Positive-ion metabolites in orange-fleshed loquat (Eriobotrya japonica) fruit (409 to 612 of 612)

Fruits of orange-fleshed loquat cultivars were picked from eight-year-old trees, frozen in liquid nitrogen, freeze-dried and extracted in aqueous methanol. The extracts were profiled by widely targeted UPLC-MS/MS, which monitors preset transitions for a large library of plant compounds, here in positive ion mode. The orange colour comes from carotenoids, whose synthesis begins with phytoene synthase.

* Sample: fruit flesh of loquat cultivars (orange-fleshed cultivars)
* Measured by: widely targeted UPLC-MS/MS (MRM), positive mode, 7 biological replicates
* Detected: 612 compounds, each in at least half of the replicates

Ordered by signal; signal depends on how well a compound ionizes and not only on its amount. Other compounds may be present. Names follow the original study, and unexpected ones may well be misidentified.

N-Acetylserotonin; N-(3-Indolylacetyl)alanine; Methyl p-coumarate; LPE 18:0; LPC 17:0; Lauramine oxide; Noreugenin 7-O-glucoside (tentative); gamma-Glutamyl-S-(1-propenyl)cysteine; 4-Pyridoxic acid O-glucoside.
Benzamide; 7-Methoxycoumarin; 2,3,5-Trimethoxy-1-(glucosyloxy)xanthen-9-one (tentative); gamma-Glutamyltyrosine; 2-Methoxy-1-benzofuran-5-carbaldehyde; Stemanthrene C (tentative); 4-Quinazolinone; Epigallocatechin; Cyclo(Ser-Pro).
Indole-3-carboxaldehyde; Apigenin 5-O-glucoside; 5-O-Methyllatifolin (tentative); Elemicin; 2,5-Dimethoxybenzoquinone (tentative); Kaempferol 3-O-sambubioside; Myricetin 3-O-beta-D-glucoside (tentative); Nicotinic acid N-oxide; MG 18:3.
Geniposide: detected in 6 of 7; LPC 15:0 (tentative); Mudanoside A; Tyr-Ala-Phe; Gallic acid; Thiamine; Inosine; Limocitrin 7-O-glucoside (tentative); Dehydrodiconiferyl alcohol.
2-(Acetylamino)-3-phenyl-2-propenoic acid; Rhoifolin; Myricetin 3-galactoside (tentative); Scopolin; 5,6,3',4'-Tetrahydroxy-3,7-dimethoxyflavone 6-O-glucoside (tentative); Norepinephrine; Cystine; Agmatine; Planteose.
N-Acetylarginine; 4-Hydroxypyridine; 6,9-Dihydroxy-7-megastigmen-3-one; N-Hydroxytryptamine; Blumenol A; Epinephrine; Dihydrokaempferide; Valyl-leucine; Anthranilic acid.
Gossypetin 3-O-glucoside (tentative); 2,5-Dimethyl-2,3,3a,7a-tetrahydro-1H-indene-1,3-diol (tentative); Azaleatin; Balajaponin C (tentative); Esculin; O-Acetyljervine; 7-Methylguanosine; Xanthotoxol; Triethyl citrate.
Byzantionoside A; Dihydrocaffeoylputrescine; 5-Methyl-2'-deoxycytidine; Glycyl-isoleucine; 1-O-p-Coumaroylsedoheptulose; 5-Aminovaleric acid; 1-Methylguanidine; Orobol; Tridecanoylglycine.
gamma-Glutamylleucine; LPE 15:0 (tentative); Apigenin 4'-O-glucoside; Catechin tetramer; Kaempferol 3-O-rhamnosyl-(1->2)-glucoside; Isosalipurposide; alpha-D-Glucosyl-(1→1')-3'-amino-3'-deoxy-beta-D-glucoside; Isoleucyl-Phenylalanine; LPC 14:0.
Serine; Quercetagitrin (tentative); Cirsimaritin 8-C-glucoside; 1-Methyl-1,2,3,4-tetrahydro-beta-carboline-3-carboxylic acid; Galangin 7-O-glucoside; Glycine: detected in 6 of 7; Epiafzelechin; Curculigoside B; Alnusonol.
Nepetin 7-O-alloside (tentative) or Brassicin (tentative); Leucyl-leucine; Isorhamnetin 3-O-glucoside (tentative); Diethanolamine; Isorhamnetin 3,7-diglucoside; erythro-1,2-Bis(4-hydroxy-3-methoxyphenyl)-1,3-propanediol; LPC 16:1 (tentative); Sinapoyl malate; Pubescenoside A.
5-Hydroxyquinoline; 6-O-Methylguanine; Clemiscosin A; Cordycepin (tentative) or Deoxyadenosine (tentative); Rhamnetin 3-O-glucoside (tentative); Cyclo(Phe-Glu); Dehydrodiconiferyl alcohol gamma'-O-glucoside; Laricitrin 3-O-glucoside (tentative) or Patuletin 3-O-glucoside (tentative): detected in 6 of 7; Valyl-phenylalanine.
CDP-choline; Dicaffeoylshikimic acid; Dhurrin-6'-O-glucoside; 1,3-O-Dicaffeoylglycerol; Paraxanthine; 8,8'-Methylenebiscatechin; 3-Indolepropionic acid; Leucyl-phenylalanine; Eupatilin 7-O-glucoside.
7-Methylguanine; Maltopentaose; Sarcaglaboside G; Homocystine; alpha-Ionone; Arjungenin (tentative); LPE 14:0; 2,19-Dihydroxy-3-oxo-24-norolean-12-en-28-oic acid (tentative); Phenylethanolamine.
1-Feruloyl-sn-glycerol; Roxburic acid (tentative); Glycidyl linoleate; Alanyl-phenylalanine; Kaempferol 3-O-neohesperidoside; Gossypetin 8-O-glucoside; Yuanhuanin; MG 18:1; 1-Methylhistidine (tentative).
Lariciresinol; Glutaminyl-valyl-valyl-cysteine; Caprolactam; Isoacteoside; MG 14:0; Blumenol B glucoside (tentative); Luteolin 3'-O-glucoside: detected in 6 of 7; Cystathionine; 5,6,7,4'-Tetramethoxyflavanone or 5,7-Dihydroxy-3',4',5'-trimethoxyflavone.
Hesperetin; Wushanicariin; Tri-p-coumaroyl spermidine; N-Acetylglucosamine; LPE 17:1 (tentative); Crenatoside; Kaempferol 3-O-galactoside-4'-O-glucoside; Helicid; Kaempferol 3-O-arabinoside-7-O-rhamnoside.
MG 18:2 (tentative); 4'-O-Glucosylvitexin; Xylocarpin C; Isovitexin 2''-O-xyloside; 2-Feruloyl-sn-glycerol; Chrysin 7-glucoside; 2-Phenylethyl beta-D-glucoside; LPC 20:1; Rivularin (tentative).
N-Acetylmethionine; Hovenic acid; Multifidol glucoside: detected in 6 of 7; Eupatorin (tentative); 5,6,4'-Trimethoxy-7,8-dihydroxyflavone (tentative); LPC 15:1; 5,7-Dihydroxychromone glucoside: detected in 6 of 7; Cimicifugamide A; Lys-Asp-Val.
Isooxypeucedanine; 5,6-DiHETrE; 1-O-p-Coumaroyl-4,6-HHDP-glucose; Arcapillin; Pyridylcarbonyl-2-glucosyl-glucosyloxy-2-phenylacetic acid amide; Naringenin 7-O-(6''-malonyl)glucoside; LPC 20:2; 3-Dehydrosphinganine; Luteolin tetramethyl ether.
Helecin; LPC 17:1; Dihydrosesamin; Gallic acid 4-O-(6'''-feruloyl)sophoroside; Mequinol; 6-[4-(Acetyloxymethyl)phenoxy]-4-hydroxyoxane-2-carboxylic acid; Morin 3-O-xyloside; 3'-O-Methylepicatechin; Chlorantholide E.
Phylloquinone; N6-Isopentenyladenine; Leucocyanidin: detected in 6 of 7; Kaempferol 3-O-(2''-O-xylosyl-6''-O-rhamnosyl)glucoside; Salvigenin; Elaeocarpucin F; Cadaverine; N-Oleoylethanolamine; Helicidol.
N-Methyl-4-aminobutyric acid; Apigenin 7-O-rutinoside-4'-O-rhamnoside; Nobiletin; Tangeretin (tentative); 3,11-Dioxo-beta-oleorene (tentative) or 13,28-Epoxyolean-11-en-3-one (tentative); LPC 19:1.